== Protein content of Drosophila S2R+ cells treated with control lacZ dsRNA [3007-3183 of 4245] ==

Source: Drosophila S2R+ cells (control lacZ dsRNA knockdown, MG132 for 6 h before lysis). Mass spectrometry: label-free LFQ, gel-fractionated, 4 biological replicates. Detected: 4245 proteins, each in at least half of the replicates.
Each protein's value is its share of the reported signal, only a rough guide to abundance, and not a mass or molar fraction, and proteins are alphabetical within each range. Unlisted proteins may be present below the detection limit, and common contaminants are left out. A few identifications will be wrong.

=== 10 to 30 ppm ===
Gene,Protein
AdipoR,Adiponectin receptor protein
ais,Probable ATP-dependent RNA helicase DDX52
Alg3,"Dolichyl-P-Man:Man5GlcNAc2-PP-dolichol alpha-1,3-mannosyltransferase Alg3"
Arf4,ADP ribosylation factor 4
ArfGAP1,"ADP-ribosylation factor GTPase activating protein 1, isoform B"
Arl1,ADP-ribosylation factor-like protein 1
aub,Protein aubergine
Baldspot,Very long chain fatty acid elongase 6
BcDNA.GH02384,BcDNA.GH02384
bdg,Sodium-dependent transporter bedraggled
be,"Ben, isoform C"
BEAF-32,Boundary element associated factor
BEST:LD30049,"CG5704, isoform A"
Bin1,Histone deacetylase complex subunit SAP18
Bsg,"Basigin, isoform A"
BuGZ,"Bub3 interacting GLEBS and zinc finger domain protein, isoform A"
Ccz1,Vacuolar fusion protein CCZ1 homolog
cer,Crammer
CG10254,"Uncharacterized protein, isoform C"
CG10336,Protein TIPIN homolog
CG10874-RB,"Uncharacterized protein, isoform B"
CG11050,5'-deoxynucleotidase HDDC2
CG11138,"Protein interacting with Ttk69 and Sin3A, isoform E"
CG11839,ZNF380 coiled-coil domain-containing protein
CG11935,palmitoyl-protein hydrolase
CG1317-RB,"CG1317, isoform B"
CG14286,UPF0488 protein CG14286
CG1575,"CG1575, isoform A"
CG16790,U6 snRNA phosphodiesterase 1
CG1965,"CG1965, isoform A"
CG2059,"CG2059, isoform A"
CG2131,"No long nerve cord, isoform G"
CG2201-RB,"CG2201, isoform A"
CG2938,"CG2938, isoform B"
CG31688,"Uncharacterized protein, isoform B"
CG32407,"Uncharacterized protein, isoform A"
CG32708,Activator of basal transcription 1
CG3358,"CG3358, isoform E"
CG3625,"CG3625, isoform B"
CG4291-RA,"CG4291, isoform A"
CG4882,"CG4882, isoform A"
CG5010,"CG5010, isoform A"
CG5253,LD12377p
CG5613,"CG5613, isoform B"
CG5645,Protein KRI1 homolog
CG5664,"CG5664, isoform A"
CG5877,"CG5877, isoform A"
CG6511,"CG6511, isoform A"
CG7879-RB,"CG7879, isoform A"
CG7997,"CG7997, isoform A"
CG8066,"CG8066, isoform A"
CG9205,"CG9205, isoform A"
CG9216,GH03748p2
CG9220,"CG9220, isoform C"
CG9706-RA,"CG9706, isoform A"
Claspin,Claspin
CoVb,"Cytochrome c oxidase subunit 5B, isoform A"
ctrip,"Circadian trip, isoform M"
CycY,"Cyclin Y, isoform A"
dbe,KRR1 small subunit processome component homolog
Der-2,Derlin
Dgkepsilon,Diacylglycerol kinase
Dhfr,Dihydrofolate reductase
disp,Protein dispatched
dlt,Protein disks lost
Dmel\CG10194,GH04973p
Dmel\CG10898,LD28119p
Dmel\CG10914,RE23670p
Dmel\CG11882,FI15955p1
Dmel\CG12106,COMM domain-containing protein 3
Dmel\CG12868,IP04230p
Dmel\CG14883,FI21838p1
Dmel\CG15107,Regulatory protein zeste
Dmel\CG16787,FI07217p
Dmel\CG17168,RE68879p
Dmel\CG2124,CG2124
Dmel\CG32536,LD05272p
Dmel\CG5323,GEO08987p1
Dmel\CG6683,LD07728p
Dmel\CG7246,RE67794p
Dmel\CG8173,RE25723p
Dmel\CG9578,TIP41-like protein
Dnz1,Palmitoyltransferase
dome,Cytokine receptor
dop,"Drop out, isoform A"
Dora,Zinc finger SWIM domain-containing protein 8 homolog
EG:39E1.2,Protein KTI12 homolog
EloA,Transcription elongation factor B polypeptide 3
fidipidine,Fidipidine
Fitm2,Acyl-coenzyme A diphosphatase FITM2
gce,"Germ cell-expressed bHLH-PAS, isoform C"
Gfr,"GDP-fucose transporter, Golgi"
Grip75,Gamma-tubulin complex component 4 homolog
Gug,"Grunge, isoform H"
Hen1,Small RNA 2'-O-methyltransferase
Hmbs,hydroxymethylbilane synthase
Hsp26,Heat shock protein 26
Hykk,Hydroxylysine kinase
IKKepsilon,FI05319p
Indy,Protein I'm not dead yet
InR,Insulin-like receptor
IntS9,Integrator complex subunit 9
isoQC,Glutaminyl-peptide cyclotransferase
kibra,Protein kibra
l(1)10Bb,Protein BUD31 homolog
l(2)10685,NOL1/NOP2/Sun domain family member 4
Lamp1,Lysosome-associated membrane glycoprotein 5
LanB1,Laminin subunit beta-1
Lnk,"Lnk, isoform E"
lolal,Longitudinals lacking protein-like
MagR,"Iron-sulfur cluster assembly 1 homolog, mitochondrial"
mdy,O-acyltransferase
Med,Mothers against decapentaplegic homolog
MED26,Mediator of RNA polymerase II transcription subunit 26
MESR4,"Misexpression suppressor of ras 4, isoform D"
Mfap1,Microfibrillar-associated protein 1
milt,Trafficking kinesin-binding protein milt
mldr,Mitochondrial ribonuclease P catalytic subunit
Motor,Protein movement modulator
mRNA-cap,mRNA-capping enzyme
mRpL19,Large ribosomal subunit protein bL19m
mRpL39,Large ribosomal subunit protein mL39
mRpL48,"Mitochondrial ribosomal protein L48, isoform A"
mRpS28,FI07234p
mRpS35,LD06441p
MTPAP,"Poly(A) RNA polymerase, mitochondrial"
Mtx2,LD33138p
mu2,"Mutator 2, isoform B"
mys,Integrin beta-PS
Naglu,Alpha-N-acetylglucosaminidase
Nak,"Numb-associated kinase, isoform A"
NC2alpha,Negative cofactor 2alpha
ND-42,"NADH dehydrogenase [ubiquinone] 1 alpha subcomplex subunit 10, mitochondrial"
Nmrk,SD05789p2
p190,LD40262p
Piezo,Piezo-type mechanosensitive ion channel component
PNKP,FI07206p
Prim1,DNA primase small subunit
Pyroxd1,Pyridine nucleotide-disulfide oxidoreductase domain-containing protein 1
Rb97D,Ribonucleoprotein RB97D
Rbbp5,Retinoblastoma-binding protein 5 homolog
RecQ4,ATP-dependent DNA helicase Q4
RIOK2,RIO kinase 2
RN-tre,"Related to the N terminus of tre oncogene, isoform B"
RpL34a,Large ribosomal subunit protein eL34
Sas10,Something about silencing protein 10
schlank,LD18904p
Sec61gamma/SEC61G1,Protein transport protein Sec61 gamma-2 subunit
Set1,Histone-lysine N-methyltransferase SETD1
Sgf29,SAGA-associated factor 29kDa
shu,Inactive peptidyl-prolyl cis-trans isomerase shutdown
Slu7,Pre-mRNA-splicing factor Slu7
Smurf,E3 ubiquitin-protein ligase Smurf1
Snup,Snurportin-1
spag,RNA polymerase II-associated protein 3
Spase25,Signal peptidase complex subunit 2
spen,Protein split ends
spn-E,Probable ATP-dependent RNA helicase spindle-E
Sptz,Zinc finger FYVE domain-containing protein 26 homolog
Src64B,Tyrosine-protein kinase Src64B
Srp19,Signal recognition particle 19 kDa protein
Syx5,Syntaxin-5
Taf7,Transcription initiation factor TFIID subunit 7
Tao,Serine/threonine-protein kinase Tao
Tet,Methylcytosine dioxygenase TET
Tim23,SD19278p
Tmem70,"Transmembrane protein 70 homolog, mitochondrial"
Trc8,Protein TRC8 homolog
Tsc1,LD23779p
U2A,Probable U2 small nuclear ribonucleoprotein A'
UQCR-Q,Cytochrome b-c1 complex subunit 8
vir-1,GH02216p
Vps51,Vacuolar protein sorting-associated protein 51 homolog
Vti1b,FI17308p1
wac,Augmin complex subunit wac
X11L,LD29081p
zf30C,LD23102p